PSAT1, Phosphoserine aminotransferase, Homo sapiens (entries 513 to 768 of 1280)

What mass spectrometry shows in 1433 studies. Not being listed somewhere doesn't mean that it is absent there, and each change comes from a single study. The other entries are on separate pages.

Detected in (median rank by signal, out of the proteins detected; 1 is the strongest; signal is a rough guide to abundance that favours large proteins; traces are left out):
  brown adipocytes | #810 of 3100 (1 study)
  pancreatic cancer cell lines | #880 of 3500 (1 study)
  urothelial tumor cells | #910 of 3700 (1 study)
  DKFZ-BT66 cells | #1100 of 5700 (1 study)
  monocyte-derived mature dendritic cells (Homo sapiens with Human alphaherpesvirus 1) | #930 of 3900 (1 study)
  HGEK-16 gingival keratinocytes (Homo sapiens with Aggregatibacter actinomycetemcomitans) | #860 of 3300 (1 study)
  motor cortex | #830 of 3000 (1 study)
  pericytes (Homo sapiens with Human immunodeficiency virus 1 with Severe acute respiratory syndrome coronavirus 2) | #1200 of 6500 (1 study)
  bone marrow mesenchymal stem cells | #950 of 4000 (3 studies, 280 to 1400)
  adipocytes | #920 of 3700 (2 studies, 610 to 1200)
  HMEC-1 cells | #880 of 3300 (1 study)
  SK-N-SH cells (Homo sapiens with West Nile virus) | #860 of 3200 (1 study)
  AC16 cells (Homo sapiens with Severe acute respiratory syndrome coronavirus 2) | #1000 of 4400 (1 study)
  neurons | #1200 of 5800 (1 study)
  astrocytes | #970 of 4000 (3 studies, 430 to 1400)
  C-28/I2 cells | #950 of 3800 (1 study)
  lung endothelial cells | #1400 of 8500 (1 study)
  SUP-T1 cells | #800 of 2700 (2 studies, 630 to 980)
  VCaP cells | #1200 of 6300 (2 studies, 1000 to 1400)
  MD55A3 cells | #1400 of 7700 (1 study)
  LM2 cells | #1300 of 7400 (1 study)
  mature monocyte-derived dendritic cells (Homo sapiens with human herpesvirus 1) | #950 of 3800 (1 study)
  HGEK-16 gingival keratinocytes (Homo sapiens with Aggregatibacter aphrophilus) | #900 of 3300 (1 study)
  SK-N-SH cells (Homo sapiens with Japanese encephalitis virus) | #880 of 3200 (1 study)
  semen | #660 of 1800 (1 study)
  KG-1a cells | #1200 of 6000 (1 study)
  WaGa cells (Homo sapiens with Merkel cell polyomavirus) | #1000 of 4200 (1 study)
  medulloblastoma | #1400 of 7700 (2 studies, 1200 to 1600)
  OE33 cells | #1100 of 4600 (2 studies, 860 to 1300)
  cholangiocytes | #1400 of 7500 (1 study)
  exocrine pancreas parenchyma | #790 of 2500 (1 study)
  dermal interstitial fluid | #570 of 1300 (1 study)
  stem cell-derived islets | #1100 of 4700 (1 study)
  adipose-derived stem cells | #890 of 3100 (1 study)
  testis | #1000 of 3900 (2 studies, 880 to 1100)
  pericytes (Homo sapiens with Severe acute respiratory syndrome coronavirus 2) | #1300 of 6500 (1 study)
  THP-1 macrophages | #1000 of 4000 (10 studies, middle half 880 to 1200)
  endometrial organoids | #530 of 1100 (1 study)
  glomeruli | #1000 of 4000 (2 studies, 960 to 1100)
  3D bone model | #940 of 3300 (1 study)
  SU-DIPGXIII cells | #830 of 2600 (1 study)
  proximal tubular epithelial cells | #1300 of 6400 (1 study)
  epidermis | #750 of 2100 (4 studies, 660 to 1100)
  lateral ganglionic eminence | #460 of 770 (1 study)
  MFM223 and MDA-MB-231 cells | #1400 of 6900 (1 study)
  kidney endothelial cells | #1500 of 8500 (1 study)
  mature monocyte-derived dendritic cells | #1000 of 3800 (1 study)
  BT12 cells | #800 of 2400 (1 study)
  U2OS cells | #1200 of 5000 (19 studies, middle half 820 to 1500)
  Calu-3 cells | #1500 of 7400 (2 studies, 610 to 2300)
  CHP-212 cells | #740 of 1900 (1 study)
  UT-7 cells | #1300 of 5900 (1 study)
  BT-20 cells | #1300 of 6000 (2 studies, 770 to 1900)
  umbilical vein endothelial cells | #1100 of 4100 (6 studies, 230 to 1500)
  ERα-CALUX cells | #1200 of 4700 (1 study)
  Huh7 cells (Homo sapiens with Dengue virus) | #730 of 1800 (1 study)
  MEG-01 cells | #1500 of 7300 (2 studies, 560 to 2400)
  dermal lymphatic endothelial cells | #1200 of 4600 (1 study)
  prostate tumor xenograft | #670 of 1500 (1 study)
  mammary epithelial and breast cancer cell lines | #1100 of 4300 (1 study)
  THP-1 macrophages (Homo sapiens with Vaccinia virus) | #1500 of 7200 (1 study)
  KARPAS-45 cells | #1000 of 3400 (1 study)
  SKM-1 cells | #1400 of 6000 (1 study)
  trophectoderm stem cells | #970 of 3000 (1 study)
  WI-38 cells | #900 of 2500 (1 study)
  blastocyst | #1400 of 5800 (1 study)
  SK-N-SH cells | #1000 of 3300 (1 study)
  alveolar type 2 epithelial cells | #910 of 2600 (1 study)
  Huh7 cells (Homo sapiens with Poliovirus) | #760 of 1800 (1 study)
  C1R cells | #860 of 2200 (1 study)
  aortic endothelial cells | #1400 of 6100 (2 studies, 1300 to 1500)
  dorsal subventricular zone | #500 of 770 (1 study)
  iPSC-derived cardiomyocytes | #1200 of 4600 (8 studies, middle half 820 to 1400)
  medulloblastoma tumor | #1700 of 8300 (1 study)
  skin | #1100 of 3400 (10 studies, middle half 860 to 1200)
  bronchial epithelial cells (Homo sapiens with Severe acute respiratory syndrome-related coronavirus) | #1400 of 5400 (1 study)
  ascending colon | #880 of 2300 (1 study)
  urothelial tumoroids | #1100 of 3800 (1 study)
  hematopoietic stem cells | #1100 of 3500 (1 study)
  bronchial epithelial cells (Homo sapiens with Severe acute respiratory syndrome coronavirus 2) | #1400 of 5400 (1 study)
  bone marrow plasma cells | #1300 of 4900 (2 studies, 740 to 1900)
  liver metastasis | #1600 of 7000 (1 study)
  CuFi-5 cells | #1200 of 3700 (1 study)
  monocyte-derived mature dendritic cells | #1200 of 3900 (1 study)
  HGEK-16 gingival keratinocytes | #1100 of 3100 (1 study)
  OCI cells | #1000 of 2900 (1 study)
  CFPAC-1 cells | #900 of 2200 (2 studies, 840 to 960)
  OVCAR-8 cells | #1500 of 6000 (3 studies, 680 to 1600)
  cerebellar white matter | #580 of 890 (1 study)
  CHLA-266 cells | #1000 of 2700 (1 study)
  SD-1 cells | #1500 of 5700 (1 study)
  ARPE-19 cells | #1600 of 6600 (2 studies, 1000 to 2200)
  Capan-2 cells | #970 of 2400 (3 studies, 450 to 1100)
  SK-MEL-239 cells | #1400 of 4700 (1 study)
  Caco-2 cells (Homo sapiens with Severe acute respiratory syndrome coronavirus 2) | #1400 of 5100 (4 studies, 890 to 1800)
  PeTa cells | #1200 of 3700 (1 study)
  cerebrospinal fluid | #650 of 1100 (7 studies, 430 to 1100)
  HGEK-16 gingival keratinocytes (Homo sapiens with Aggregatibacter aphrophilus with Aggregatibacter actinomycetemcomitans) | #1200 of 3300 (1 study)
  HFF cells infected with parasites (Toxoplasma gondii with Homo sapiens) | #1300 of 4000 (1 study)
  lung | #1900 of 8800 (3 studies, 1100 to 2200)
  cardiac endothelial cells | #1900 of 8400 (1 study)
  SET-2 cells | #1600 of 5900 (1 study)
  SK-BR-3 cells | #1600 of 5600 (3 studies, 1200 to 2700)
  SNU-475 cells | #680 of 1000 (1 study)
  EA.hy926 cells | #1900 of 7900 (2 studies, 1500 to 2300)
  lung tumor | #1600 of 5700 (4 studies, 1500 to 2100)
  myotubes | #1100 of 2500 (3 studies, 250 to 1100)
  1411H cells | #970 of 2100 (1 study)
  mammary xenograft tumor (Homo sapiens with Mus musculus) | #2000 of 8300 (1 study)
  AsPC-1 cells | #1400 of 4000 (3 studies, 870 to 2400)
  SCC13 cells | #1400 of 4400 (1 study)
  PEO1 cells | #1700 of 6300 (1 study)
  adrenal medulla | #1100 of 2400 (1 study)
  retina | #1400 of 4100 (2 studies, 1200 to 1600)
  NCI-H292 cells | #990 of 2000 (1 study)
  HMC3 cells | #2000 of 8100 (2 studies, 740 to 3200)
  fibroblasts (Homo sapiens with Human betaherpesvirus 5) | #1800 of 6900 (1 study)
  sperm | #1300 of 3300 (8 studies, middle half 1000 to 1700)
  liver sinusoidal endothelial cells | #1900 of 6800 (1 study)
  maternal-fetal contact region | #780 of 1200 (1 study)
  bronchial epithelial cells | #1400 of 3700 (3 studies, 680 to 1700)
  451Lu cells | #1400 of 4000 (1 study)
  pancreatic tumor | #2100 of 8200 (2 studies, 1800 to 2300)
  tear fluid | #1300 of 3000 (5 studies, 1200 to 1800)
  tumor interstitial fluid | #1100 of 2200 (1 study)
  hCMEC/D3 cells | #1700 of 5500 (2 studies, 1600 to 1900)
  pancreatic stroma | #1000 of 2000 (1 study)
  pancreatic β-like cell spheroids | #1100 of 2400 (1 study)
  H226 cells | #1300 of 3100 (1 study)
  esophagus | #1600 of 4600 (4 studies, 1300 to 2400)
  colon organoids | #1400 of 3300 (3 studies, 520 to 1500)
  endothelial colony forming cells | #2200 of 8300 (1 study)
  articular chondrocytes | #1500 of 4000 (2 studies, 330 to 2700)
  head and neck squamous cell carcinoma tumor | #2300 of 9200 (1 study)
  KYSE-270 cells | #2200 of 8300 (1 study)
  skin tumor | #2000 of 6500 (1 study)
  HepaRG cells | #1200 of 2200 (3 studies, 630 to 1200)
  MCF-7 cells | #2000 of 6400 (15 studies, middle half 1300 to 2900)
  EOL-1 cells | #1900 of 5900 (1 study)
  Caco-2 cells | #1800 of 5200 (5 studies, 930 to 3400)
  intervertebral disc (Homo sapiens with Mycobacterium tuberculosis) | #940 of 1400 (1 study)
  TIG-3 cells | #2100 of 6700 (1 study)
  pancreatic neuroendocrine neoplasm | #2100 of 7000 (1 study)
  SK-N-SH cells (Homo sapiens with Severe acute respiratory syndrome coronavirus 2) | #1700 of 4600 (1 study)
  intervertebral disc | #950 of 1400 (1 study)
  subcutaneous adipose tissue | #1800 of 4800 (2 studies, 1000 to 2500)
  ABC-1 cells | #1500 of 3300 (1 study)
  paraganglioma | #1500 of 3500 (1 study)
  NB4 cells | #1800 of 4900 (2 studies, 1400 to 2200)
  endometrium | #1600 of 4000 (1 study)
  lymph node perfusate | #1000 of 1500 (1 study)
  coronary artery endothelial cells | #1800 of 4700 (3 studies, 1500 to 2100)
  breast | #2100 of 6600 (2 studies, 1500 to 2800)
  MDA-MB-435 cells | #1200 of 2000 (1 study)
  BPH1 cells | #1100 of 1600 (1 study)
  HK-2 cells | #1800 of 4600 (2 studies, 1500 to 2200)
  astrocytes (Homo sapiens with Severe acute respiratory syndrome coronavirus 2) | #2000 of 5600 (1 study)
  HSC-6 cells | #1500 of 3200 (1 study)
  nasal epithelium ALI culture (Homo sapiens with Severe acute respiratory syndrome coronavirus 2) | #1800 of 4300 (1 study)
  urine | #1300 of 2100 (2 studies, 1000 to 1500)
  H1975 cells | #1500 of 3000 (1 study)
  tumor-associated macrophages | #1900 of 4700 (2 studies, 1700 to 2200)
  astrocytes (Homo sapiens with Human immunodeficiency virus 1 with Severe acute respiratory syndrome coronavirus 2) | #2100 of 5600 (1 study)
  stratum corneum | #1700 of 3500 (1 study)
  colon | #1900 of 4500 (4 studies, 920 to 3400)
  colorectal tumor | #1800 of 4000 (5 studies, 1600 to 2800)
  thrombus | #1400 of 2300 (1 study)
  nasal epithelium ALI culture | #1900 of 4300 (1 study)
  JJN-3 cells | #2700 of 8400 (1 study)
  EBC-1 cells | #2500 of 7100 (1 study)
  ME-1 cells | #2200 of 5800 (1 study)
  valve interstitial cells | #2600 of 7600 (1 study)
  granulosa cells | #1700 of 3400 (3 studies, 1600 to 3800)
  cardiac organoids | #2100 of 5100 (2 studies, 1900 to 2400)
  NBL-S cells | #1900 of 3900 (1 study)
  synovial membrane | #2600 of 7000 (1 study)
  circulating osteoprogenitor cells | #1600 of 2900 (1 study)
  Merkel cell carcinoma xenograft tumor (Homo sapiens with Mus musculus) | #3200 of 11000 (1 study)
  organotypic epidermis | #2500 of 6700 (1 study)
  SU.86.86 cells | #2800 of 7900 (1 study)
  visceral adipose tissue | #1500 of 2300 (1 study)
  neutrophils | #1700 of 2900 (3 studies, 1600 to 3000)
  cortical plate | #1600 of 2600 (1 study)
  trigeminal ganglion | #1500 of 2300 (1 study)
  cardiac microtissue | #1800 of 3300 (1 study)
  craniopharyngioma | #1900 of 3600 (1 study)
  HK-2 cells (Homo sapiens with Severe acute respiratory syndrome coronavirus 2) | #2100 of 4300 (1 study)
  anus | #1600 of 2600 (1 study)
  monocyte-derived macrophages | #2500 of 5800 (4 studies, 1700 to 2700)
  naive T cells | #2400 of 5400 (1 study)
  CD8+ T cell clones | #1800 of 2800 (1 study)
  MCF7 and T47D cells | #2900 of 7400 (1 study)
  cartilage chondrocytes | #1900 of 3100 (1 study)
  regulatory T cells | #1900 of 3100 (1 study)
  induced hepatocytes | #2600 of 5900 (1 study)
  internal thoracic artery endothelial cells | #1900 of 3000 (1 study)
  olfactory mucosa | #2000 of 3300 (1 study)
  conventional CD4+ T cells | #1900 of 3000 (1 study)
  rectal cancer | #2300 of 4000 (1 study)
  NLF cells | #2100 of 3600 (1 study)
  peripheral blood leukemia cells | #2700 of 5600 (3 studies, 2500 to 3200)
  microglia | #3100 of 7200 (1 study)
  blood neutrophils | #2300 of 4000 (5 studies, 970 to 3000)
  pelvis bone marrow | #2700 of 5500 (1 study)
  vertebra bone marrow | #2700 of 5400 (1 study)
  TT cells | #3300 of 8100 (1 study)
  QH cells | #2200 of 3500 (1 study)
  OPM-2 cells | #3400 of 8100 (1 study)
  lung microvascular endothelial cells | #2600 of 4600 (1 study)
  thoracic aorta | #3200 of 6800 (1 study)
  oral squamous cell carcinoma | #2600 of 4600 (1 study)
  skull | #2600 of 4200 (2 studies, 2100 to 3100)
  colon mucosa | #2800 of 4900 (1 study)
  CD4+CCR6+ T cells | #2800 of 5000 (1 study)
  iPSC-derived cardioids | #2800 of 4600 (1 study)
  transplanted colon organoids | #2800 of 4700 (1 study)
  colorectal adenoma | #3000 of 5200 (2 studies, 2900 to 3100)
  aortic valve | #2600 of 3800 (1 study)
  memory T cells | #3100 of 5500 (1 study)
  mobilized peripheral blood CD34+ cells | #3800 of 8300 (1 study)
  CD34+ hematopoietic stem/progenitor cells | #3500 of 7000 (1 study)
  iPSC-derived macrophages | #2900 of 4500 (4 studies, 1300 to 3800)
  skull bone marrow | #2900 of 4300 (1 study)
  skin-derived mast cells | #2800 of 4100 (1 study)
  prostate | #3100 of 4700 (2 studies, 1700 to 4500)
  peripheral blood AML blasts | #3400 of 5500 (1 study)
  lung adenocarcinoma cells | #3900 of 7100 (2 studies, 2100 to 5700)
  germinal vesicle oocytes | #3600 of 6000 (1 study)
  pelvis | #3500 of 5400 (1 study)
  vertebra | #3600 of 5700 (1 study)
  N/TERT-1 keratinocytes | #4100 of 6900 (1 study)
  ML-2 cells | #3800 of 5800 (1 study)
  2-cell embryo | #3900 of 6100 (1 study)
  peripheral blood mononuclear cells | #4000 of 6500 (2 studies, 3800 to 4300)
  myocardium | #4100 of 6000 (1 study)
  iPSC-derived microglia | #4400 of 6500 (1 study)

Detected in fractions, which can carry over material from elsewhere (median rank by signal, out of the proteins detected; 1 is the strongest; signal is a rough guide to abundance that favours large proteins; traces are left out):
  Huh7 cells, culture medium | #64 of 1400 (1 study)
  SW480 cells, culture medium | #100 of 3700 (2 studies, 63 to 140)
  induced pluripotent stem cells, culture medium | #68 of 1600 (1 study)
  IMR-90 cells, soluble fraction | #150 of 7100 (1 study)
  HaCaT cells, culture medium | #60 of 1100 (3 studies, 38 to 300)
  spinal cord, synaptoneurosomes | #150 of 5500 (1 study)
  HEK293T cells, lysosomes | #110 of 2700 (1 study)
  Man-13 embryonic stem cells, culture medium | #100 of 2300 (1 study)
  H1703 cells, culture medium | #76 of 1100 (1 study)
  MIA PaCa-2 cells, soluble fraction | #110 of 2000 (1 study)
  glioblastoma cells, culture medium | #120 of 2300 (2 studies, 38 to 200)
  HepG2 cells, culture medium | #86 of 1100 (1 study)
  fetal cortex cerebroids, cellular CHAPS-soluble fraction | #140 of 2700 (1 study)
  HEK293 cells, soluble fraction | #170 of 4300 (1 study)
  1411H cells, culture medium | #85 of 990 (1 study)
  mesenchymal stromal cells, extracellular vesicles | #130 of 2200 (1 study)
  HEK293 cells, cytosol | #130 of 2200 (2 studies, 110 to 150)
  LoVo cells, culture medium | #130 of 2100 (1 study)
  HCT116 cells, culture medium | #140 of 2400 (2 studies, 140 to 150)
  retina, lysis buffer extract | #190 of 4400 (1 study)